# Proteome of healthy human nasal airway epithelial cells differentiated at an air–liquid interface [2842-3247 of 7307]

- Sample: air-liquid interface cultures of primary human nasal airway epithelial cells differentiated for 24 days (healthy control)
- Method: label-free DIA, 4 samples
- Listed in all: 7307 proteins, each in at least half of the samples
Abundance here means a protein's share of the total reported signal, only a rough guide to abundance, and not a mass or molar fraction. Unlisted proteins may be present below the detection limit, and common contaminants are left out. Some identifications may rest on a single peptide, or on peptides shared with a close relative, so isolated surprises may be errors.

- NUP188 Nucleoporin NUP188 | 47 ppm
- MANBA Beta-mannosidase | 47 ppm
- USP14 Ubiquitin carboxyl-terminal hydrolase 14 | 47 ppm
- GOPC Golgi-associated PDZ and coiled-coil motif-containing protein | 47 ppm
- EHD2 EH domain-containing protein 2 | 47 ppm
- ADK Adenosine kinase | 47 ppm
- BCL7A B-cell CLL/lymphoma 7 protein family member A | 47 ppm
- STK3 Serine/threonine-protein kinase 3 | 47 ppm
- PGM3 Phosphoacetylglucosamine mutase | 47 ppm
- MAIP1 m-AAA protease-interacting protein 1, mitochondrial | 47 ppm
- ATP9A Probable phospholipid-transporting ATPase IIA | 46 ppm
- ATP2B1 Plasma membrane calcium-transporting ATPase 1 | 46 ppm
- PPIE Peptidyl-prolyl cis-trans isomerase E | 46 ppm
- RAB4A Ras-related protein Rab-4A | 46 ppm
- ROCK1 Rho-associated protein kinase 1 | 46 ppm
- RAVER1 Ribonucleoprotein PTB-binding 1 | 46 ppm
- NHERF2 Na(+)/H(+) exchange regulatory cofactor NHE-RF2 | 46 ppm
- HRAS GTPase HRas | 46 ppm
- CEP41 Centrosomal protein of 41 kDa | 46 ppm
- MRPS5 Small ribosomal subunit protein uS5m | 46 ppm
- PTPRU Receptor-type tyrosine-protein phosphatase U | 46 ppm
- GCDH Glutaryl-CoA dehydrogenase, mitochondrial | 46 ppm
- EML3 Echinoderm microtubule-associated protein-like 3 | 46 ppm
- SSRP1 FACT complex subunit SSRP1 | 46 ppm
- EXOC6B Exocyst complex component 6B | 46 ppm
- PPIG Peptidyl-prolyl cis-trans isomerase G | 46 ppm
- PBRM1 Protein polybromo-1 | 46 ppm
- STRN3 Striatin-3 | 46 ppm
- SLAIN2 SLAIN motif-containing protein 2 | 46 ppm
- SERPINB10 Serpin B10 | 46 ppm
- CROT Peroxisomal carnitine O-octanoyltransferase | 46 ppm
- ATP6V1B1 V-type proton ATPase subunit B, kidney isoform | 46 ppm
- DYNC2I1 Cytoplasmic dynein 2 intermediate chain 1 | 46 ppm
- SCYL1 N-terminal kinase-like protein | 46 ppm
- ATL3 Atlastin-3 | 46 ppm
- DNAAF1 Dynein axonemal assembly factor 1 | 46 ppm
- B9D1 B9 domain-containing protein 1 | 46 ppm
- DSG3 Desmoglein-3 | 46 ppm
- RAB11FIP5 Rab11 family-interacting protein 5 | 46 ppm
- BORCS6 BLOC-1-related complex subunit 6 | 46 ppm
- MAPK14 Mitogen-activated protein kinase 14 | 46 ppm
- SIAE Sialate O-acetylesterase | 46 ppm
- DNAJC13 DnaJ homolog subfamily C member 13 | 46 ppm
- SPINK5 Serine protease inhibitor Kazal-type 5 | 46 ppm
- USP8 Ubiquitin carboxyl-terminal hydrolase 8 | 45 ppm
- ARHGEF37 Rho guanine nucleotide exchange factor 37 | 45 ppm
- TTC9C Tetratricopeptide repeat protein 9C | 45 ppm
- ITGA3 Integrin alpha-3 | 45 ppm
- HERC6 Probable E3 ubiquitin-protein ligase HERC6 | 45 ppm
- DFFA DNA fragmentation factor subunit alpha | 45 ppm
- NUDT3 Diphosphoinositol polyphosphate phosphohydrolase 1 | 45 ppm
- EXOC5 Exocyst complex component 5 | 45 ppm
- SPART Spartin | 45 ppm
- GTF2E2 Transcription initiation factor IIE subunit beta | 45 ppm
- PFDN6 Prefoldin subunit 6 | 45 ppm
- GLA Alpha-galactosidase A | 45 ppm
- ZCCHC8 Zinc finger CCHC domain-containing protein 8 | 45 ppm
- GDE1 Glycerophosphodiester phosphodiesterase 1 | 45 ppm
- COPS7A COP9 signalosome complex subunit 7a | 45 ppm
- FUT3 3-galactosyl-N-acetylglucosaminide 4-alpha-L-fucosyltransferase FUT3 | 45 ppm
- WASHC3 WASH complex subunit 3 | 45 ppm
- EXOC8 Exocyst complex component 8 | 45 ppm
- AKAP9 A-kinase anchor protein 9 | 45 ppm
- FAF1 FAS-associated factor 1 | 45 ppm
- NUP107 Nuclear pore complex protein Nup107 | 45 ppm
- SUN1 SUN domain-containing protein 1 | 45 ppm
- PLCB3 1-phosphatidylinositol 4,5-bisphosphate phosphodiesterase beta-3 | 45 ppm
- USP10 Ubiquitin carboxyl-terminal hydrolase 10 | 45 ppm
- TPM1 Tropomyosin alpha-1 chain | 45 ppm
- BCCIP BRCA2 and CDKN1A-interacting protein | 45 ppm
- GBP1 Guanylate-binding protein 1 | 45 ppm
- DNAJB6 DnaJ homolog subfamily B member 6 | 45 ppm
- CFAP298 Cilia- and flagella-associated protein 298 | 45 ppm
- SEMA4B Semaphorin-4B | 45 ppm
- MIOS GATOR2 complex protein MIOS | 45 ppm
- CD151 CD151 antigen | 45 ppm
- KLC2 Kinesin light chain 2 | 45 ppm
- NUDCD2 NudC domain-containing protein 2 | 45 ppm
- GNA15 Guanine nucleotide-binding protein subunit alpha-15 | 45 ppm
- RRAS2 Ras-related protein R-Ras2 | 45 ppm
- SENP3 Sentrin-specific protease 3 | 45 ppm
- SCRN1 Secernin-1 | 44 ppm
- FKBP15 FK506-binding protein 15 | 44 ppm
- VWA8 von Willebrand factor A domain-containing protein 8 | 44 ppm
- DNAJC2 DnaJ homolog subfamily C member 2 | 44 ppm
- DLGAP4 Disks large-associated protein 4 | 44 ppm
- HDHD2 Haloacid dehalogenase-like hydrolase domain-containing protein 2 | 44 ppm
- FAM83B Protein FAM83B | 44 ppm
- EEF1E1 Eukaryotic translation elongation factor 1 epsilon-1 | 44 ppm
- RNF213 E3 ubiquitin-protein ligase RNF213 | 44 ppm
- ABR Active breakpoint cluster region-related protein | 44 ppm
- TMEM87A Transmembrane protein 87A | 44 ppm
- HSPA14 Heat shock 70 kDa protein 14 | 44 ppm
- KPNA6 Importin subunit alpha-7 | 44 ppm
- MACF1 Microtubule-actin cross-linking factor 1, isoforms 1/2/3/4/5 | 44 ppm
- ATP6V1C1 V-type proton ATPase subunit C 1 | 44 ppm
- RAB38 Ras-related protein Rab-38 | 44 ppm
- H1-1 Histone H1.1 | 44 ppm
- RIBC2 RIB43A-like with coiled-coils protein 2 | 44 ppm
- MRPS28 Small ribosomal subunit protein bS1m | 44 ppm
- EIF1AX Eukaryotic translation initiation factor 1A, X-chromosomal | 44 ppm
- RNF170 E3 ubiquitin-protein ligase RNF170 | 44 ppm
- CYP4X1 Cytochrome P450 4X1 | 44 ppm
- SNAP29 Synaptosomal-associated protein 29 | 44 ppm
- GLRX5 Glutaredoxin-related protein 5, mitochondrial | 44 ppm
- DIS3 Exosome complex exonuclease RRP44 | 44 ppm
- NUP88 Nuclear pore complex protein Nup88 | 44 ppm
- PBDC1 Protein PBDC1 | 44 ppm
- GSPT2 Eukaryotic peptide chain release factor GTP-binding subunit ERF3B | 44 ppm
- SEC24D Protein transport protein Sec24D | 44 ppm
- RPL26L1 Ribosomal protein uL24-like | 44 ppm
- DNAJC7 DnaJ homolog subfamily C member 7 | 44 ppm
- ZFPL1 Zinc finger protein-like 1 | 44 ppm
- GALNT5 Polypeptide N-acetylgalactosaminyltransferase 5 | 44 ppm
- OSBPL3 Oxysterol-binding protein-related protein 3 | 44 ppm
- BLOC1S5 Biogenesis of lysosome-related organelles complex 1 subunit 5 | 44 ppm
- TRAF6 TNF receptor-associated factor 6 | 44 ppm
- ARRB1 Beta-arrestin-1 | 44 ppm
- RPS29 Small ribosomal subunit protein uS14 | 44 ppm
- TPD52L1 Tumor protein D53 | 44 ppm
- SRPRB Signal recognition particle receptor subunit beta | 44 ppm
- MMAB Corrinoid adenosyltransferase MMAB | 44 ppm
- PFDN5 Prefoldin subunit 5 | 44 ppm
- PFKFB2 6-phosphofructo-2-kinase/fructose-2,6-bisphosphatase 2 | 44 ppm
- YARS2 Tyrosine--tRNA ligase, mitochondrial | 44 ppm
- RAB3GAP1 Rab3 GTPase-activating protein catalytic subunit | 44 ppm
- SRSF10 Serine/arginine-rich splicing factor 10 | 44 ppm
- PPP1R8 Nuclear inhibitor of protein phosphatase 1 | 44 ppm
- HGS Hepatocyte growth factor-regulated tyrosine kinase substrate | 44 ppm
- PPP6R2 Serine/threonine-protein phosphatase 6 regulatory subunit 2 | 44 ppm
- TBL1XR1 F-box-like/WD repeat-containing protein TBL1XR1 | 43 ppm
- PLGRKT Plasminogen receptor (KT) | 43 ppm
- CAVIN1 Caveolae-associated protein 1 | 43 ppm
- FOXJ1 Forkhead box protein J1 | 43 ppm
- RAP1GDS1 Rap1 GTPase-GDP dissociation stimulator 1 | 43 ppm
- PDPR Pyruvate dehydrogenase phosphatase regulatory subunit, mitochondrial | 43 ppm
- LSM7 U6 snRNA-associated Sm-like protein LSm7 | 43 ppm
- DOCK6 Dedicator of cytokinesis protein 6 | 43 ppm
- PGGT1B Geranylgeranyl transferase type-1 subunit beta | 43 ppm
- HERC4 Probable E3 ubiquitin-protein ligase HERC4 | 43 ppm
- SDK1 Protein sidekick-1 | 43 ppm
- ITSN1 Intersectin-1 | 43 ppm
- CFAP126 Protein Flattop | 43 ppm
- MGST3 Glutathione S-transferase 3, mitochondrial | 43 ppm
- WASHC4 WASH complex subunit 4 | 43 ppm
- EIPR1 EARP and GARP complex-interacting protein 1 | 43 ppm
- RNF185 E3 ubiquitin-protein ligase RNF185 | 43 ppm
- CERS6 Ceramide synthase 6 | 43 ppm
- RAB3D Ras-related protein Rab-3D | 43 ppm
- KIF2A Kinesin-like protein KIF2A | 43 ppm
- EXOC2 Exocyst complex component 2 | 43 ppm
- COX7B Cytochrome c oxidase subunit 7B, mitochondrial | 43 ppm
- IGBP1 Immunoglobulin-binding protein 1 | 43 ppm
- CFAP276 Cilia- and flagella-associated protein 276 | 43 ppm
- MED20 Mediator of RNA polymerase II transcription subunit 20 | 43 ppm
- NXN Nucleoredoxin | 43 ppm
- PPP1R11 E3 ubiquitin-protein ligase PPP1R11 | 43 ppm
- TBC1D2 TBC1 domain family member 2A | 43 ppm
- PSEN1 Presenilin-1 | 43 ppm
- APIP Methylthioribulose-1-phosphate dehydratase | 43 ppm
- SLC16A1 Monocarboxylate transporter 1 | 43 ppm
- SMAP Small acidic protein | 43 ppm
- TIMM22 Mitochondrial import inner membrane translocase subunit Tim22 | 43 ppm
- NDUFAF4 NADH dehydrogenase [ubiquinone] 1 alpha subcomplex assembly factor 4 | 43 ppm
- AKAP8L A-kinase anchor protein 8-like | 43 ppm
- MLPH Melanophilin | 43 ppm
- RPS27L Ribosomal protein eS27-like | 43 ppm
- CDK5 Cyclin-dependent kinase 5 | 43 ppm
- CLPTM1 Putative lipid scramblase CLPTM1 | 43 ppm
- CHMP6 Charged multivesicular body protein 6 | 42 ppm
- MRPL53 Large ribosomal subunit protein mL53 | 42 ppm
- CDK11B Cyclin-dependent kinase 11B | 42 ppm
- CTPS2 CTP synthase 2 | 42 ppm
- PXN Paxillin | 42 ppm
- GSTA3 Glutathione S-transferase A3 | 42 ppm
- SMN1 Survival motor neuron protein | 42 ppm
- GTF2F2 General transcription factor IIF subunit 2 | 42 ppm
- FXN Frataxin, mitochondrial | 42 ppm
- GTF3C3 General transcription factor 3C polypeptide 3 | 42 ppm
- UBE2E1 Ubiquitin-conjugating enzyme E2 E1 | 42 ppm
- TLE3 Transducin-like enhancer protein 3 | 42 ppm
- GRN Progranulin | 42 ppm
- GNB1 Guanine nucleotide-binding protein G(I)/G(S)/G(T) subunit beta-1 | 42 ppm
- WDR11 WD repeat-containing protein 11 | 42 ppm
- C1orf167 Uncharacterized protein C1orf167 | 42 ppm
- KIAA2013 Uncharacterized protein KIAA2013 | 42 ppm
- CYB5B Cytochrome b5 type B | 42 ppm
- STRN4 Striatin-4 | 42 ppm
- PLEKHA7 Pleckstrin homology domain-containing family A member 7 | 42 ppm
- MCM5 DNA replication licensing factor MCM5 | 42 ppm
- SMAD3 Mothers against decapentaplegic homolog 3 | 42 ppm
- UGT2A2 UDP-glucuronosyltransferase 2A2 | 42 ppm
- NPC1 NPC intracellular cholesterol transporter 1 | 42 ppm
- EMG1 Ribosomal RNA small subunit methyltransferase NEP1 | 42 ppm
- ASPSCR1 Tether containing UBX domain for GLUT4 | 42 ppm
- SMPD4 Sphingomyelin phosphodiesterase 4 | 42 ppm
- DDX41 Probable ATP-dependent RNA helicase DDX41 | 42 ppm
- ELF1 ETS-related transcription factor Elf-1 | 42 ppm
- PHPT1 14 kDa phosphohistidine phosphatase | 42 ppm
- NSUN4 5-cytosine rRNA methyltransferase NSUN4 | 42 ppm
- NELFA Negative elongation factor A | 42 ppm
- CNOT3 CCR4-NOT transcription complex subunit 3 | 42 ppm
- GLTP Glycolipid transfer protein | 42 ppm
- FAM234A Protein FAM234A | 42 ppm
- GPKOW G-patch domain and KOW motifs-containing protein | 42 ppm
- METTL26 Methyltransferase-like 26 | 42 ppm
- CHM Rab proteins geranylgeranyltransferase component A 1 | 42 ppm
- RBX1 E3 ubiquitin-protein ligase RBX1 | 42 ppm
- GSTA4 Glutathione S-transferase A4 | 42 ppm
- ARMC1 Armadillo repeat-containing protein 1 | 42 ppm
- TBC1D19 TBC1 domain family member 19 | 42 ppm
- C11orf52 Uncharacterized protein C11orf52 | 42 ppm
- NCBP1 Nuclear cap-binding protein subunit 1 | 41 ppm
- PSIP1 PC4 and SFRS1-interacting protein | 41 ppm
- CTCF Transcriptional repressor CTCF | 41 ppm
- ARHGEF11 Rho guanine nucleotide exchange factor 11 | 41 ppm
- MFN2 Mitofusin-2 | 41 ppm
- NEK9 Serine/threonine-protein kinase Nek9 | 41 ppm
- RAB27A Ras-related protein Rab-27A | 41 ppm
- PHF6 PHD finger protein 6 | 41 ppm
- PHYHD1 Phytanoyl-CoA dioxygenase domain-containing protein 1 | 41 ppm
- CLNS1A Methylosome subunit pICln | 41 ppm
- GALNT12 Polypeptide N-acetylgalactosaminyltransferase 12 | 41 ppm
- SLTM SAFB-like transcription modulator | 41 ppm
- SLC44A4 Choline transporter-like protein 4 | 41 ppm
- NUFIP2 FMR1-interacting protein NUFIP2 | 41 ppm
- CDK9 Cyclin-dependent kinase 9 | 41 ppm
- UBXN11 UBX domain-containing protein 11 | 41 ppm
- TSR1 Pre-rRNA-processing protein TSR1 homolog | 41 ppm
- NOP10 H/ACA ribonucleoprotein complex subunit 3 | 41 ppm
- VMA21 Vacuolar ATPase assembly integral membrane protein VMA21 | 41 ppm
- SPECC1 Cytospin-B | 41 ppm
- STAT2 Signal transducer and activator of transcription 2 | 41 ppm
- SYVN1 E3 ubiquitin-protein ligase synoviolin | 41 ppm
- HSPA6 Heat shock 70 kDa protein 6 | 41 ppm
- ANKHD1 Ankyrin repeat and KH domain-containing protein 1 | 41 ppm
- DAPK1 Death-associated protein kinase 1 | 41 ppm
- NADSYN1 Glutamine-dependent NAD(+) synthetase | 41 ppm
- CMC2 COX assembly mitochondrial protein 2 homolog | 41 ppm
- C19orf25 UPF0449 protein C19orf25 | 41 ppm
- CAPNS2 Calpain small subunit 2 | 41 ppm
- PHRF1 PHD and RING finger domain-containing protein 1 | 41 ppm
- EHMT1 Histone-lysine N-methyltransferase EHMT1 | 41 ppm
- CFAP57 Cilia- and flagella-associated protein 57 | 41 ppm
- MMAA Methylmalonic aciduria type A protein, mitochondrial | 41 ppm
- ASL Argininosuccinate lyase | 41 ppm
- CTBP2 C-terminal-binding protein 2 | 41 ppm
- NT5DC1 5'-nucleotidase domain-containing protein 1 | 41 ppm
- PVR Poliovirus receptor | 41 ppm
- COG8 Conserved oligomeric Golgi complex subunit 8 | 41 ppm
- HNMT Histamine N-methyltransferase | 41 ppm
- CEP170B Centrosomal protein of 170 kDa protein B | 41 ppm
- ST6GALNAC1 Alpha-N-acetylgalactosaminide alpha-2,6-sialyltransferase 1 | 41 ppm
- RABL2B Rab-like protein 2B | 41 ppm
- HEXIM1 Protein HEXIM1 | 41 ppm
- CUL4B Cullin-4B | 41 ppm
- NMNAT1 Nicotinamide/nicotinic acid mononucleotide adenylyltransferase 1 | 41 ppm
- PNPLA6 Patatin-like phospholipase domain-containing protein 6 | 41 ppm
- GNL3 Guanine nucleotide-binding protein-like 3 | 41 ppm
- HINT3 Adenosine 5'-monophosphoramidase HINT3 | 40 ppm
- MKS1 Tectonic-like complex member MKS1 | 40 ppm
- SGSH N-sulphoglucosamine sulphohydrolase | 40 ppm
- MSI2 RNA-binding protein Musashi homolog 2 | 40 ppm
- CYP20A1 Cytochrome P450 20A1 | 40 ppm
- STS Steryl-sulfatase | 40 ppm
- ASCC3 Activating signal cointegrator 1 complex subunit 3 | 40 ppm
- RABGGTA Geranylgeranyl transferase type-2 subunit alpha | 40 ppm
- ALG5 Dolichyl-phosphate beta-glucosyltransferase | 40 ppm
- SLC35B2 Adenosine 3'-phospho 5'-phosphosulfate transporter 1 | 40 ppm
- GUSB Beta-glucuronidase | 40 ppm
- PPFIA1 Liprin-alpha-1 | 40 ppm
- PARD3 Partitioning defective 3 homolog | 40 ppm
- GLS Glutaminase kidney isoform, mitochondrial | 40 ppm
- UBE3A Ubiquitin-protein ligase E3A | 40 ppm
- MRPL39 Large ribosomal subunit protein mL39 | 40 ppm
- APP Amyloid-beta precursor protein | 40 ppm
- FERMT1 Fermitin family homolog 1 | 40 ppm
- PCP4L1 Purkinje cell protein 4-like protein 1 | 40 ppm
- EEFSEC Selenocysteine-specific elongation factor | 40 ppm
- UBFD1 Ubiquitin domain-containing protein UBFD1 | 40 ppm
- OTULIN Ubiquitin thioesterase otulin | 40 ppm
- BCL2L13 Bcl-2-like protein 13 | 40 ppm
- NAA10 N-alpha-acetyltransferase 10 | 40 ppm
- RRM2B Ribonucleoside-diphosphate reductase subunit M2 B | 40 ppm
- SEPTIN10 Septin-10 | 40 ppm
- TMTC1 Protein O-mannosyl-transferase TMTC1 | 40 ppm
- SLMAP Sarcolemmal membrane-associated protein | 40 ppm
- BBS1 BBSome complex member BBS1 | 40 ppm
- COQ5 2-methoxy-6-polyprenyl-1,4-benzoquinol methylase, mitochondrial | 40 ppm
- EPS15L1 Epidermal growth factor receptor substrate 15-like 1 | 40 ppm
- ITPA Inosine triphosphate pyrophosphatase | 40 ppm
- MERTK Tyrosine-protein kinase Mer | 40 ppm
- MRPL2 Large ribosomal subunit protein uL2m | 40 ppm
- SLC9A1 Sodium/hydrogen exchanger 1 | 40 ppm
- NLRX1 NLR family member X1 | 40 ppm
- MRPS6 Small ribosomal subunit protein bS6m | 40 ppm
- TRADD Tumor necrosis factor receptor type 1-associated DEATH domain protein | 40 ppm
- ECHDC2 Enoyl-CoA hydratase domain-containing protein 2, mitochondrial | 40 ppm
- CYB5R2 NADH-cytochrome b5 reductase 2 | 40 ppm
- CC2D1B Coiled-coil and C2 domain-containing protein 1B | 40 ppm
- SUPT16H FACT complex subunit SPT16 | 40 ppm
- ZNF845 Zinc finger protein 845 | 40 ppm
- DNAJC11 DnaJ homolog subfamily C member 11 | 40 ppm
- COPS7B COP9 signalosome complex subunit 7b | 40 ppm
- M6PR Cation-dependent mannose-6-phosphate receptor | 40 ppm
- RNF214 RING finger protein 214 | 39 ppm
- TEKT1 Tektin-1 | 39 ppm
- XPO4 Exportin-4 | 39 ppm
- PAK4 Serine/threonine-protein kinase PAK 4 | 39 ppm
- TEP1 Telomerase protein component 1 | 39 ppm
- DLG4 Disks large homolog 4 | 39 ppm
- DIP2B Disco-interacting protein 2 homolog B | 39 ppm
- PLXNA1 Plexin-A1 | 39 ppm
- ITPRID2 Protein ITPRID2 | 39 ppm
- RNF20 E3 ubiquitin-protein ligase BRE1A | 39 ppm
- SLC25A29 Mitochondrial basic amino acids transporter | 39 ppm
- NOLC1 Nucleolar and coiled-body phosphoprotein 1 | 39 ppm
- UBA5 Ubiquitin-like modifier-activating enzyme 5 | 39 ppm
- NRDC Nardilysin | 39 ppm
- TENM1 Teneurin-1 | 39 ppm
- TP63 Tumor protein 63 | 39 ppm
- CPSF3 Cleavage and polyadenylation specificity factor subunit 3 | 39 ppm
- ROCK2 Rho-associated protein kinase 2 | 39 ppm
- PDZD11 PDZ domain-containing protein 11 | 39 ppm
- QRICH1 Transcriptional regulator QRICH1 | 39 ppm
- DDX21 Nucleolar RNA helicase 2 | 39 ppm
- FRK Tyrosine-protein kinase FRK | 39 ppm
- VPS45 Vacuolar protein sorting-associated protein 45 | 39 ppm
- SH2D3A SH2 domain-containing protein 3A | 39 ppm
- UBE2J2 Ubiquitin-conjugating enzyme E2 J2 | 39 ppm
- WWC3 Protein WWC3 | 39 ppm
- GTPBP1 GTP-binding protein 1 | 39 ppm
- RPA3 Replication protein A 14 kDa subunit | 39 ppm
- VPS53 Vacuolar protein sorting-associated protein 53 homolog | 39 ppm
- NHLRC2 NHL repeat-containing protein 2 | 39 ppm
- POLR1D DNA-directed RNA polymerases I and III subunit RPAC2 | 39 ppm
- CHMP4C Charged multivesicular body protein 4c | 39 ppm
- CREB1 Cyclic AMP-responsive element-binding protein 1 | 39 ppm
- AURKAIP1 Small ribosomal subunit protein mS38 | 39 ppm
- CCT6B T-complex protein 1 subunit zeta-2 | 39 ppm
- SUPV3L1 ATP-dependent RNA helicase SUPV3L1, mitochondrial | 39 ppm
- SLC12A7 Solute carrier family 12 member 7 | 39 ppm
- SERPINB8 Serpin B8 | 39 ppm
- SKIC3 Superkiller complex protein 3 | 39 ppm
- TMEM115 Transmembrane protein 115 | 39 ppm
- UNC119B Protein unc-119 homolog B | 39 ppm
- DHX16 Pre-mRNA-splicing factor ATP-dependent RNA helicase DHX16 | 39 ppm
- NIF3L1 NIF3-like protein 1 | 39 ppm
- ISOC2 Isochorismatase domain-containing protein 2 | 39 ppm
- WIZ Protein Wiz | 39 ppm
- DPP9 Dipeptidyl peptidase 9 | 38 ppm
- EPB41 Protein 4.1 | 38 ppm
- DST Dystonin | 38 ppm
- MRPL4 Large ribosomal subunit protein uL4m | 38 ppm
- MRPS26 Small ribosomal subunit protein mS26 | 38 ppm
- TCF25 Ribosome quality control complex subunit TCF25 | 38 ppm
- PRPSAP1 Phosphoribosyl pyrophosphate synthase-associated protein 1 | 38 ppm
- MORF4L2 Mortality factor 4-like protein 2 | 38 ppm
- HAS1 Hyaluronan synthase 1 | 38 ppm
- NEURL4 Neuralized-like protein 4 | 38 ppm
- SAFB2 Scaffold attachment factor B2 | 38 ppm
- PPP4R2 Serine/threonine-protein phosphatase 4 regulatory subunit 2 | 38 ppm
- PPFIBP2 Liprin-beta-2 | 38 ppm
- DBR1 Lariat debranching enzyme | 38 ppm
- HSDL1 Inactive hydroxysteroid dehydrogenase-like protein 1 | 38 ppm
- CA12 Carbonic anhydrase 12 | 38 ppm
- RFX2 DNA-binding protein RFX2 | 38 ppm
- FDX1 Adrenodoxin, mitochondrial | 38 ppm
- CCDC90B Coiled-coil domain-containing protein 90B, mitochondrial | 38 ppm
- TANC1 Protein TANC1 | 38 ppm
- SAP130 Histone deacetylase complex subunit SAP130 | 38 ppm
- MRPL41 Large ribosomal subunit protein mL41 | 38 ppm
- CDS2 Phosphatidate cytidylyltransferase 2 | 38 ppm
- EIF2B3 Translation initiation factor eIF2B subunit gamma | 38 ppm
- MMP10 Stromelysin-2 | 38 ppm
- TMEM63B Mechanosensitive cation channel TMEM63B | 38 ppm
- INTS1 Integrator complex subunit 1 | 38 ppm
- CUL5 Cullin-5 | 38 ppm
- TNRC6B Trinucleotide repeat-containing gene 6B protein | 38 ppm
- CA13 Carbonic anhydrase 13 | 38 ppm
- PKP2 Plakophilin-2 | 38 ppm
- CFAP58 Cilia- and flagella-associated protein 58 | 38 ppm
- ZC3HC1 Zinc finger C3HC-type protein 1 | 38 ppm
- AGAP1 Arf-GAP with GTPase, ANK repeat and PH domain-containing protein 1 | 38 ppm
- INTS5 Integrator complex subunit 5 | 38 ppm
- ABHD12 Lysophosphatidylserine lipase ABHD12 | 38 ppm
- GATM Glycine amidinotransferase, mitochondrial | 38 ppm
- MRPS33 Small ribosomal subunit protein mS33 | 38 ppm
- ADIRF Adipogenesis regulatory factor | 38 ppm
- PLP2 Proteolipid protein 2 | 38 ppm
- ACOT8 Acyl-coenzyme A thioesterase 8 | 38 ppm
- HMGN5 High mobility group nucleosome-binding domain-containing protein 5 | 38 ppm
- AMPD2 AMP deaminase 2 | 38 ppm
- NUP210 Nuclear pore membrane glycoprotein 210 | 38 ppm
- ARHGAP27 Rho GTPase-activating protein 27 | 38 ppm
- RHBDD2 Rhomboid domain-containing protein 2 | 37 ppm
- APLP2 Amyloid beta precursor like protein 2 | 37 ppm
- TRAPPC5 Trafficking protein particle complex subunit 5 | 37 ppm
- CCDC43 Coiled-coil domain-containing protein 43 | 37 ppm
- ZFYVE19 Abscission/NoCut checkpoint regulator | 37 ppm
- MRPL40 Large ribosomal subunit protein mL40 | 37 ppm
- SQSTM1 Sequestosome-1 | 37 ppm
- VPS33A Vacuolar protein sorting-associated protein 33A | 37 ppm
- AK7 Adenylate kinase 7 | 37 ppm
- RBM7 RNA-binding protein 7 | 37 ppm
- MT-ATP6 ATP synthase F(0) complex subunit a | 37 ppm